== Zinc finger protein 629 (Znf629) in Mus musculus ==

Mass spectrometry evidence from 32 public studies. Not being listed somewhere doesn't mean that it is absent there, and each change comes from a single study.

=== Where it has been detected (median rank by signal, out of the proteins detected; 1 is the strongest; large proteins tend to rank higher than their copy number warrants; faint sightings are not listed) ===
• spinal cord stem cell cultures — rank 1600 of 4900 (1 study)
• retina — rank 2000 of 7300 (3 studies, 1600 to 3400)
• posterior presomitic mesoderm — rank 2700 of 7400 (1 study)
• anterior presomitic mesoderm — rank 2800 of 7500 (1 study)
• somites — rank 2900 of 7500 (1 study)
• NIH-3T3 cells — rank 2500 of 5700 (1 study)
• primary myoblasts — rank 2200 of 4100 (1 study)
• sublingual gland — rank 2400 of 3900 (1 study)
• submandibular gland — rank 2500 of 3900 (1 study)
• retinal progenitor cells — rank 2800 of 4700 (1 study)
• embryonic cerebral cortex — rank 3200 of 5300 (1 study)
• spinal cord macrophages — rank 4200 of 8400 (1 study)
• blood progenitor cells — rank 4200 of 8300 (1 study)
• microglia — rank 4000 of 7400 (3 studies, 3300 to 6500)
• head — rank 3500 of 5800 (1 study)
• kidney — rank 4100 of 6800 (1 study)
• bone marrow inflammatory monocytes — rank 4300 of 6700 (1 study)
• embryo head — rank 4800 of 7400 (1 study)
• neuroblastoma tumor — rank 5200 of 8200 (2 studies, 4200 to 6300)
• primary neurons — rank 5600 of 9200 (1 study)
• embryonic fibroblasts — rank 5900 of 8800 (1 study)
• glomeruli — rank 6500 of 9700 (1 study)

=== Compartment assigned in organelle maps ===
• nuclear pore complex/nuclear — primary neurons
• nuclear chromatin — E14TG2a cells
• chromatin — E14TG2a cells

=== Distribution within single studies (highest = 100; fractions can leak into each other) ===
• microglia 100, cultured microglia 3
• fractions of neural stem cells: nucleus 100, whole 41, cytosol 40

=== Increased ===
• Acly shRNA knockdown vs control [mouse C3H10T1/2 cells]: 2.6x (n=3)
• 96 h vs 0 h [mouse embryonic stem cell-derived gastruloids]: quantified only in 96 h (n=3)
• 120 h vs 0 h [mouse embryonic stem cell-derived gastruloids]: quantified only in 120 h (n=3)
• zygotene vs leptotene spermatocytes [sorted male germ cells from mouse testis]: 2x (n=3)
• early pachytene vs zygotene spermatocytes [sorted male germ cells from mouse testis]: 2x (n=3)

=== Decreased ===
• 4 weeks vs 1 week of age [brain of C57BL/6J mice]: 3x (n=9)
• 4 weeks vs 1 week of age [kidney of C57BL/6J mice]: 2.2x (n=10)
• ERK inhibitor (24 h) vs DMSO [primary myoblasts isolated from mouse gastrocnemius muscle and expanded in culture]: 2x (n=3)
• Pkp2 conditional knockout vs control [right ventricle of mice]: 1.8x (n=5)
• early diplotene vs late pachytene spermatocytes [sorted male germ cells from mouse testis]: 1.8x (n=3)

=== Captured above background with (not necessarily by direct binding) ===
• Biotin-pd7SK pull-down vs scrambled Biotin-scr control [streptavidin pull-downs with biotinylated RNA oligonucleotides from lysate of mouse NSC-34 cells]: 11x (n=3)
• anti-PRDM9 antibody IP vs rabbit serum mock IP [immunoprecipitates from nuclear extracts of mouse testis]: quantified only in anti-PRDM9 IP (n=3)

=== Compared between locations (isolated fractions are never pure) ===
• nucleus vs whole cell input [mouse neural stem cells]: 2.5x higher (n=4)
• nucleus vs cytosol [mouse neural stem cells]: 2.4x higher (n=4)